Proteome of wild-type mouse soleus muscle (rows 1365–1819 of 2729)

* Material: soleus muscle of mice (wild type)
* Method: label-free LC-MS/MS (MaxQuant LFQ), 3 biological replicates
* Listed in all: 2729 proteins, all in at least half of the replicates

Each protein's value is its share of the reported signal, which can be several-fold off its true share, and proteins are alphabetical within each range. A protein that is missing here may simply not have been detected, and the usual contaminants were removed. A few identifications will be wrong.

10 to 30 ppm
Gene name	Protein
Abhd14b	Putative protein-lysine deacylase ABHD14B
Acaca	Acetyl-CoA carboxylase 1
Acat2	Acetyl-CoA acetyltransferase, cytosolic
Ace	Angiotensin-converting enzyme
Acsf3	Malonate--CoA ligase ACSF3, mitochondrial
Acsl6	Long-chain-fatty-acid--CoA ligase 6
Actr1a	Alpha-centractin
Actr1b	Beta-centractin
Akap12	A-kinase anchor protein 12
Akr1e2	1,5-anhydro-D-fructose reductase
Akt1	RAC-alpha serine/threonine-protein kinase
Aldoart1	Fructose-bisphosphate aldolase
Amacr	Alpha-methylacyl-CoA racemase
Angptl7	Angiopoietin-related protein 7
Ap2b1	AP-2 complex subunit beta
Ap2m1	AP-2 complex subunit mu
Arcn1	Coatomer subunit delta
Arf5	ADP-ribosylation factor 5
Armc1	Armadillo repeat-containing protein 1
Arpc3	Actin-related protein 2/3 complex subunit 3
Asl	Argininosuccinate lyase
Atp6v1e1	V-type proton ATPase subunit E 1
Atp6v1h	V-type proton ATPase subunit H
B2m	Beta-2-microglobulin
Camk2g	Calcium/calmodulin-dependent protein kinase type II subunit gamma
Caprin1	Caprin-1
Capza2	F-actin-capping protein subunit alpha-2
Cav2	Caveolin-2
Cavin3	Caveolae-associated protein 3
Cbr4	3-oxoacyl-[acyl-carrier-protein] reductase
Celf1	CUGBP Elav-like family member 1
Ces1b	Carboxylic ester hydrolase
Chac2	Putative glutathione-specific gamma-glutamylcyclotransferase 2
Chchd10	Coiled-coil-helix-coiled-coil-helix domain containing 10
Clic5	Chloride intracellular channel protein 5
Clta	Clathrin light chain A
Cma1	Chymase
Cnpy2	Protein canopy homolog 2
Col1a1	Collagen alpha-1(I) chain
Col1a2	Collagen alpha-2(I) chain
Copa	Coatomer subunit alpha
Copb1	Coatomer subunit beta
Copg1	Coatomer subunit gamma-1
Coq10a	Coenzyme Q-binding protein COQ10 homolog B, mitochondrial
Cox6a1	Cytochrome c oxidase subunit 6A1, mitochondrial
Cpne1	Copine-1
Cpne3	Copine-3
Cpox	Oxygen-dependent coproporphyrinogen-III oxidase, mitochondrial
Crot	Peroxisomal carnitine O-octanoyltransferase
Cst3	Cystatin-C
Ctsa	Lysosomal protective protein
Ctsl	Procathepsin L
Cyb5b	Cytochrome b5 type B
Ddah1	N(G),N(G)-dimethylarginine dimethylaminohydrolase 1
Ddx1	ATP-dependent RNA helicase DDX1
Dhrs4	Dehydrogenase/reductase SDR family member 4
Diablo	Diablo IAP-binding mitochondrial protein
Dnah7b	Dynein axonemal heavy chain 7
Dnaja2	DnaJ homolog subfamily A member 2
Dpep1	Dipeptidase 1
Dpp9	Dipeptidyl peptidase 9
Dynlrb1	Dynein light chain roadblock-type 1
Echdc1	Ethylmalonyl-CoA decarboxylase
Eef1e1	Eukaryotic translation elongation factor 1 epsilon-1
Eif3c	Eukaryotic translation initiation factor 3 subunit C
Eif3g	Eukaryotic translation initiation factor 3 subunit G
Eif4g2	Eukaryotic translation initiation factor 4 gamma 2
Eif5	Eukaryotic translation initiation factor 5
Enoph1	Enolase-phosphatase E1
Entpd1	Ectonucleoside triphosphate diphosphohydrolase 1
Eps15l1	Epidermal growth factor receptor substrate 15-like 1
Eri3	ERI1 exoribonuclease 3
Fdps	Farnesyl pyrophosphate synthase
Fdxr	NADPH:adrenodoxin oxidoreductase, mitochondrial
Flna	Filamin-A
Flot1	Flotillin-1
Fscn1	Fascin
Fubp1	Far upstream element-binding protein 1
Fus	RNA-binding protein FUS
G6pdx	Glucose-6-phosphate 1-dehydrogenase X
Gaa	Lysosomal alpha-glucosidase
Gclc	Glutamate--cysteine ligase catalytic subunit
Gfer	FAD-linked sulfhydryl oxidase ALR
Gmfb	Glia maturation factor beta
Gmppb	Mannose-1-phosphate guanylyltransferase catalytic subunit beta
Gnb1	Guanine nucleotide-binding protein G(I)/G(S)/G(T) subunit beta-1
Gng5	Guanine nucleotide-binding protein G(I)/G(S)/G(O) subunit gamma-5
Gnpda1	Glucosamine-6-phosphate deaminase 1
Grsf1	G-rich sequence factor 1
Gstt2	Glutathione S-transferase theta-2
Hk1	Hexokinase-1
Hmox2	Heme oxygenase 2
Hnrnpdl	Heterogeneous nuclear ribonucleoprotein D-like
Hnrnph2	Heterogeneous nuclear ribonucleoprotein H2
Homer1	Homer protein homolog 1
Hprt1	Hypoxanthine-guanine phosphoribosyltransferase
Hras	GTPase HRas
Hspbp1	Hsp70-binding protein 1
Htra2	Serine protease HTRA2, mitochondrial
Hypk	Huntingtin-interacting protein K
Ighg3	Ig gamma-3 chain C region
Igkv1-110	Ig kappa chain V-II region 26-10
Igkv8-27	Immunoglobulin kappa chain variable 8-27
Impa2	Inositol monophosphatase 2
Irgm1	Immunity-related GTPase family M protein 1
Iscu	Iron-sulfur cluster assembly enzyme ISCU
Khk	Ketohexokinase
Khsrp	Far upstream element-binding protein 2
Lama4	Laminin subunit alpha-4
Lamp2	Lysosome-associated membrane glycoprotein 2
Lamtor5	Ragulator complex protein LAMTOR5
Lancl2	LanC-like protein 2
Lcp1	Plastin-2
Lmod3	Leiomodin-3
Lnpep	Leucyl-cystinyl aminopeptidase
Lpin1	Phosphatidate phosphatase LPIN1
Lrg1	Leucine-rich HEV glycoprotein
Lzic	Protein LZIC
Man2c1	Alpha-mannosidase 2C1
Map2k3	Dual specificity mitogen-activated protein kinase kinase 3
Map2k4	Dual specificity mitogen-activated protein kinase kinase 4
Marcks	Myristoylated alanine-rich C-kinase substrate
Mars1	Methionine--tRNA ligase, cytoplasmic
Mat2b	Methionine adenosyltransferase 2 subunit beta
Mettl26	Methyltransferase-like 26
Mrc1	Macrophage mannose receptor 1
Mrpl10	Large ribosomal subunit protein uL10m
Mrpl15	Large ribosomal subunit protein uL15m
Mrpl16	Large ribosomal subunit protein uL16m
Mrpl3	Large ribosomal subunit protein uL3m
Mrpl37	Large ribosomal subunit protein mL37
Mrpl39	Large ribosomal subunit protein mL39
Mrrf	Ribosome-recycling factor, mitochondrial
Mtx1	Metaxin-1
Mydgf	Myeloid-derived growth factor
Naa15	N-alpha-acetyltransferase 15, NatA auxiliary subunit
Naa50	N-alpha-acetyltransferase 50
Nagk	N-acetyl-D-glucosamine kinase
Napa	Alpha-soluble NSF attachment protein
Ncl	Nucleolin
Ndrg1	Protein NDRG1
Ndufaf5	Arginine-hydroxylase NDUFAF5, mitochondrial
Nenf	Neudesin
Nif3l1	NIF3-like protein 1
Nptn	Neuroplastin
Nrbp1	Nuclear receptor-binding protein
Nt5c3b	7-methylguanosine phosphate-specific 5'-nucleotidase
Nudcd2	NudC domain-containing protein 2
Nudt9	ADP-ribose pyrophosphatase, mitochondrial
Nxn	Nucleoredoxin
Ociad2	OCIA domain-containing protein 2
Opa1	Dynamin-like GTPase OPA1, mitochondrial
Ostf1	Osteoclast-stimulating factor 1
Oxnad1	Oxidoreductase NAD-binding domain-containing protein 1
Pabpc1	Polyadenylate-binding protein 1
Pam16	Mitochondrial import inner membrane translocase subunit TIM16
Pdcd6	Programmed cell death protein 6
Pea15	Astrocytic phosphoprotein PEA-15
Pex19	Peroxisomal biogenesis factor 19
Pfdn1	Prefoldin subunit 1
Pfdn6	Prefoldin subunit 6
Picalm	Phosphatidylinositol-binding clathrin assembly protein
Plcd1	1-phosphatidylinositol 4,5-bisphosphate phosphodiesterase delta-1
Plekhf1	Pleckstrin homology domain-containing family F member 1
Pon2	Serum paraoxonase/arylesterase 2
Ppil1	Peptidyl-prolyl cis-trans isomerase-like 1
Ppm1f	Protein phosphatase 1F
Ppp1ca	Serine/threonine-protein phosphatase PP1-alpha catalytic subunit
Ppp2r3a	Protein phosphatase 2, regulatory subunit B'', alpha
Ppp3cb	Serine/threonine-protein phosphatase 2B catalytic subunit beta isoform
Prkab2	5'-AMP-activated protein kinase subunit beta-2
Prkag1	5'-AMP-activated protein kinase subunit gamma-1
Prpsap1	Phosphoribosyl pyrophosphate synthase-associated protein 1
Ptbp1	Polypyrimidine tract-binding protein 1
Ptcd3	Small ribosomal subunit protein mS39
Ptprz1	Receptor-type tyrosine-protein phosphatase zeta
Pxn	Paxillin
Q91V76	Ester hydrolase C11orf54 homolog
Rab3a	Ras-related protein Rab-3A
Rala	Ras-related protein Ral-A
Rdh14	Retinol dehydrogenase 14
Rexo2	Oligoribonuclease, mitochondrial
Rheb	GTP-binding protein Rheb
Rhoc	Rho-related GTP-binding protein RhoC
Rida	2-iminobutanoate/2-iminopropanoate deaminase
Rnf123	E3 ubiquitin-protein ligase RNF123
Rpia	Ribose-5-phosphate isomerase
Rpl10/Rpl10l	Large ribosomal subunit protein uL16
Rpl14	Large ribosomal subunit protein eL14
Rpl4	Large ribosomal subunit protein uL4
Rps10	Small ribosomal subunit protein eS10
Rps15	Small ribosomal subunit protein uS19
Rps15a	Small ribosomal subunit protein uS8
Rps2	Small ribosomal subunit protein uS5
Rps6ka3	Ribosomal protein S6 kinase alpha-3
Rps9	Small ribosomal subunit protein uS4
Rras2	Ras-related protein R-Ras2
Rtn3	Reticulon-3
Sae1	SUMO-activating enzyme subunit 1
Sec31a	Protein transport protein Sec31A
Septin11	Septin-11
Serpinb9b	R86
Serpind1	Heparin cofactor 2
Serping1	Plasma protease C1 inhibitor
Sgcg	Gamma-sarcoglycan
Sh3bgrl	Adapter Sh3bgrl
Sh3kbp1	SH3 domain-containing kinase-binding protein 1
Slc16a1	Monocarboxylate transporter 1
Slc35a4	
Slc4a1	Band 3 anion transport protein
Smpx	Small muscular protein
Sord	Sorbitol dehydrogenase
Sqstm1	Sequestosome-1
Sra1	Steroid receptor RNA activator 1
Ssb	Lupus La protein homolog
Stard7	StAR-related lipid transfer protein 7, mitochondrial
Stat3	Signal transducer and activator of transcription 3
Stbd1	Starch-binding domain-containing protein 1
Sult1a1	Sulfotransferase
Synpo	Synaptopodin
Sypl1	Synaptophysin-like protein 1
Tango2	Transport and Golgi organization 2 homolog
Tatdn1	Deoxyribonuclease TATDN1
Tbcb	Tubulin-folding cofactor B
Tecr	Very-long-chain enoyl-CoA reductase
Tgfbi	Transforming growth factor-beta-induced protein ig-h3
Timm10	Mitochondrial import inner membrane translocase subunit Tim10
Tom1l2	TOM1-like protein 2
Tomm40	Mitochondrial import receptor subunit TOM40 homolog
Tomm70	Mitochondrial import receptor subunit TOM70
Tpd52	Tumor protein D52
Tprg1l	Tumor protein p63-regulated gene 1-like protein
Trmt112	Multifunctional methyltransferase subunit TRM112-like protein
Trnt1	CCA tRNA nucleotidyltransferase 1, mitochondrial
Ttll12	Tubulin--tyrosine ligase-like protein 12
Twf2	Twinfilin-2
Txnrd2	Thioredoxin reductase 2, mitochondrial
Uba5	Ubiquitin-like modifier-activating enzyme 5
Ube2b	Ubiquitin-conjugating enzyme E2 B
Ube2d1	Ubiquitin-conjugating enzyme E2 D1
Ube2o	(E3-independent) E2 ubiquitin-conjugating enzyme UBE2O
Ufm1	Ubiquitin-fold modifier 1
Vps29	Vacuolar protein sorting-associated protein 29
Vtn	Vitronectin
Wfs1	Wolframin

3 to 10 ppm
Symbol	Protein name
Abat	4-aminobutyrate aminotransferase, mitochondrial
Abcb10	ATP-binding cassette sub-family B member 10, mitochondrial
Ablim1	Actin-binding LIM protein 1
Acox3	Peroxisomal acyl-coenzyme A oxidase 3
Acsf2	Medium-chain acyl-CoA ligase ACSF2, mitochondrial
Actl6a	Actin-like protein 6A
Actr2	Actin-related protein 2
Adhfe1	Hydroxyacid-oxoacid transhydrogenase, mitochondrial
Ado	2-aminoethanethiol dioxygenase
Ago2	Protein argonaute-2
Aldh1b1	Aldehyde dehydrogenase X, mitochondrial
Alkbh3	Alpha-ketoglutarate-dependent dioxygenase alkB homolog 3
Amy1	Alpha-amylase 1
Anp32b	Acidic leucine-rich nuclear phosphoprotein 32 family member B
Ap1g1	AP-1 complex subunit gamma-1
Apoc1	Apolipoprotein C-I
Appl1	DCC-interacting protein 13-alpha
Arf4	ADP-ribosylation factor 4
Arhgap1	Rho GTPase-activating protein 1
Armc6	Armadillo repeat-containing protein 6
Arpc2	Actin-related protein 2/3 complex subunit 2
Arpc4	Actin-related protein 2/3 complex subunit 4
Arpc5l	Actin-related protein 2/3 complex subunit 5-like protein
Asah1	Acid ceramidase
Asph	Aspartyl/asparaginyl beta-hydroxylase
Atp1b2	Sodium/potassium-transporting ATPase subunit beta-2
Atp5if1	ATPase inhibitor, mitochondrial
Atp6v1c1	V-type proton ATPase subunit C 1
Atpaf2	ATP synthase mitochondrial F1 complex assembly factor 2
Azgp1	Zinc-alpha-2-glycoprotein
Bnip3	BCL2/adenovirus E1B 19 kDa protein-interacting protein 3
Capzb	F-actin-capping protein subunit beta
Carm1	Histone-arginine methyltransferase CARM1
Ccdc90b	Coiled-coil domain-containing protein 90B, mitochondrial
Celf2	CUGBP Elav-like family member 2
Cfb	Complement factor B
Cnksr1	Connector enhancer of kinase suppressor of Ras 1
Cops9	COP9 signalosome complex subunit 9
Coq4	Ubiquinone biosynthesis protein COQ4 homolog, mitochondrial
Cpn2	Carboxypeptidase N subunit 2
Creg1	Protein CREG1
Csnk2a1	Casein kinase II subunit alpha
Ctnnb1	Catenin beta-1
Ctsz	Cathepsin Z
Cul1	Cullin-1
Ddx19a	ATP-dependent RNA helicase DDX19A
Dtd1	D-aminoacyl-tRNA deacylase 1
Dync1li1	Cytoplasmic dynein 1 light intermediate chain 1
Efhd2	EF-hand domain-containing protein D2
Egfr	Epidermal growth factor receptor
Eif3k	Eukaryotic translation initiation factor 3 subunit K
Epb41l2	Band 4.1-like protein 2
F13a1	Coagulation factor XIII A chain
Fadd	FAS-associated death domain protein
Fah	Fumarylacetoacetase
Farsb	Phenylalanine--tRNA ligase beta subunit
Gcat	2-amino-3-ketobutyrate coenzyme A ligase, mitochondrial
Gclm	Glutamate--cysteine ligase regulatory subunit
Gfus	GDP-L-fucose synthase
Gga1	ADP-ribosylation factor-binding protein GGA1
Ggct	Gamma-glutamylcyclotransferase
Gng12	Guanine nucleotide-binding protein G(I)/G(S)/G(O) subunit gamma-12
Gorasp2	Golgi reassembly-stacking protein 2
Gpcpd1	Glycerophosphocholine phosphodiesterase GPCPD1
Gsk3b	Glycogen synthase kinase-3 beta
Gsn	Gelsolin
Gstm4	Glutathione S-transferase Mu 4
Guk1	Guanylate kinase
H2-Q10	H-2 class I histocompatibility antigen, Q10 alpha chain
Hddc2	5'-deoxynucleotidase HDDC2
Hdhd3	Haloacid dehalogenase-like hydrolase domain-containing protein 3
Hebp1	Heme-binding protein 1
Hectd1	E3 ubiquitin-protein ligase HECTD1
Herc4	Probable E3 ubiquitin-protein ligase HERC4
Hif1an	Hypoxia-inducible factor 1-alpha inhibitor
Higd1a	HIG1 domain family member 1A, mitochondrial
Hikeshi	Protein Hikeshi
Hnrnpr	Heterogeneous nuclear ribonucleoprotein Q
Hook3	Protein Hook homolog 3
Hsd17b11	Estradiol 17-beta-dehydrogenase 11
Hsd17b4	Peroxisomal multifunctional enzyme type 2
Iba57	Iron-sulfur cluster assembly factor IBA57, mitochondrial
Igbp1	Immunoglobulin-binding protein 1
Igkv3-2	Ig kappa chain V-III region PC 2880/PC 1229
Inpp1	Inositol polyphosphate 1-phosphatase
Inppl1	Phosphatidylinositol 3,4,5-trisphosphate 5-phosphatase 2
Iqgap1	Ras GTPase-activating-like protein IQGAP1
Lamtor1	Ragulator complex protein LAMTOR1
Lamtor2	Ragulator complex protein LAMTOR2
Lmnb2	Lamin-B2
Lpp	Lipoma-preferred partner homolog
Lrrc47	Leucine-rich repeat-containing protein 47
Lyrm4	LYR motif-containing protein 4
Mapre1	Microtubule-associated protein RP/EB family member 1
Mesd	LRP chaperone MESD
Metap1	Methionine aminopeptidase 1
Mfn1	Mitofusin-1
Mipep	Mitochondrial intermediate peptidase
Mlip	Muscular LMNA-interacting protein
Mmab	Corrinoid adenosyltransferase MMAB
Mob1b/Mob1a	MOB kinase activator 1B
Mri1	Methylthioribose-1-phosphate isomerase
Mrpl1	Large ribosomal subunit protein uL1m
Mrpl21	Large ribosomal subunit protein bL21m
Mrpl24	Large ribosomal subunit protein uL24m
Mrpl27	Large ribosomal subunit protein bL27m
Mrpl28	Large ribosomal subunit protein bL28m
Mrpl4	Large ribosomal subunit protein uL4m
Mrpl45	Large ribosomal subunit protein mL45
Mrpl9	Large ribosomal subunit protein bL9m
Mrps22	Small ribosomal subunit protein mS22
Mrps27	Small ribosomal subunit protein mS27
Mrps30	Large ribosomal subunit protein mL65
Msrb2	Methionine-R-sulfoxide reductase B2, mitochondrial
Mtap	S-methyl-5'-thioadenosine phosphorylase
Mtarc2	Mitochondrial amidoxime reducing component 2
Mtco1	Cytochrome c oxidase subunit 1
Mtnd1	NADH-ubiquinone oxidoreductase chain 1
Myoz1	Myozenin-1
Nadk2	NAD kinase 2, mitochondrial
Naga	Alpha-N-acetylgalactosaminidase
Ndufaf4	NADH dehydrogenase [ubiquinone] 1 alpha subcomplex assembly factor 4
Nefl	Neurofilament light polypeptide
Nek7	Serine/threonine-protein kinase Nek7
Nek9	Serine/threonine-protein kinase Nek9
Nlrx1	NLR family member X1
Nrdc	Nardilysin
Nudt13	NAD(P)H pyrophosphatase NUDT13, mitochondrial
Nudt3	Diphosphoinositol polyphosphate phosphohydrolase 1
Numa1	Nuclear mitotic apparatus protein 1
Otud6b	Deubiquitinase OTUD6B
P18527	Ig heavy chain V region 914
Palmd	Palmdelphin
Parvb	Beta-parvin
Pcp4l1	Purkinje cell protein 4-like protein 1
Pef1	Peflin
Pip4k2b	Phosphatidylinositol 5-phosphate 4-kinase type-2 beta
Plaat3	Phospholipase A and acyltransferase 3
Poldip2	Polymerase delta-interacting protein 2
Por	NADPH--cytochrome P450 reductase
Postn	Periostin
Ppib	Peptidyl-prolyl cis-trans isomerase B
Ppp6c	Serine/threonine-protein phosphatase 6 catalytic subunit
Prkca	Protein kinase C alpha type
Prorsd1	Prolyl-tRNA synthetase associated domain-containing protein 1
Ptrh2	Peptidyl-tRNA hydrolase 2, mitochondrial
Qki	KH domain-containing RNA-binding protein QKI
Qrsl1	Glutamyl-tRNA(Gln) amidotransferase subunit A, mitochondrial
Rab5a	Ras-related protein Rab-5A
Rab5b	Ras-related protein Rab-5B
Rabggtb	Geranylgeranyl transferase type-2 subunit beta
Rbm38/Rbm24	RNA-binding protein 38
Rcsd1	CapZ-interacting protein
Rpl11	Large ribosomal subunit protein uL5
Rpl15	Large ribosomal subunit protein eL15
Rpl18	Large ribosomal subunit protein eL18
Rpl28	Large ribosomal subunit protein eL28
Rpl32	Large ribosomal subunit protein eL32
Rpl6	Large ribosomal subunit protein eL6
Rpl7	Large ribosomal subunit protein uL30
Rpn1	Dolichyl-diphosphooligosaccharide--protein glycosyltransferase subunit 1
Rpn2	Dolichyl-diphosphooligosaccharide--protein glycosyltransferase subunit 2
Rps11	Small ribosomal subunit protein uS17
Rps17	Small ribosomal subunit protein eS17
Rps21	Small ribosomal subunit protein eS21
Rps23	Small ribosomal subunit protein uS12
Rps24	Small ribosomal subunit protein eS24
Rragc	Ras-related GTP-binding protein C
Sco1	Protein SCO1 homolog, mitochondrial
Selenof	Selenoprotein F
Serpinb9	Leukocyte elastase inhibitor
Serpinh1	Serpin H1
Sh3bgrl3	SH3 domain-binding glutamic acid-rich-like protein 3
Skt	Sickle tail protein
Smc1a	Structural maintenance of chromosomes protein 1A
Smc3	Structural maintenance of chromosomes protein 3
Snca	Alpha-synuclein
Snx5	Sorting nexin-5
Spart	Spartin
Ssbp1	Single-stranded DNA-binding protein, mitochondrial
Stac3	SH3 and cysteine-rich domain-containing protein 3
Stoml2	Stomatin-like protein 2, mitochondrial
Stx12	Syntaxin-12
Surf4	Surfeit locus protein 4
Szrd1	SUZ RNA-binding domain-containing
Tars3	Threonine--tRNA ligase 2, cytoplasmic
Thtpa	Thiamine-triphosphatase
Tmlhe	Trimethyllysine dioxygenase, mitochondrial
Tmsb4x	Thymosin beta-4
Tmx3	Protein disulfide-isomerase TMX3
Tomm22	Mitochondrial import receptor subunit TOM22 homolog
Tomm34	Mitochondrial import receptor subunit TOM34
Tpmt	Thiopurine S-methyltransferase
Trappc3	Trafficking protein particle complex subunit 3
Trim16	Tripartite motif-containing protein 16
Trip10	Cdc42-interacting protein 4
Txndc12	Thioredoxin domain-containing protein 12
Txndc5	Thioredoxin domain-containing protein 5
Uap1	UDP-N-acetylhexosamine pyrophosphorylase
Uap1l1	UDP-N-acetylhexosamine pyrophosphorylase-like protein 1
Ube2f/Ube2fb	NEDD8-conjugating enzyme UBE2F
Ubqln4	Ubiquilin-4
Ubxn6	UBX domain-containing protein 6
Uros	Uroporphyrinogen-III synthase
Vamp3	Vesicle-associated membrane protein 3
Vps25	Vacuolar protein-sorting-associated protein 25
Vps28	Vacuolar protein sorting-associated protein 28 homolog
Wdr77	Methylosome protein WDR77
Wipi1	WD repeat domain phosphoinositide-interacting protein 1
Zyx	Zyxin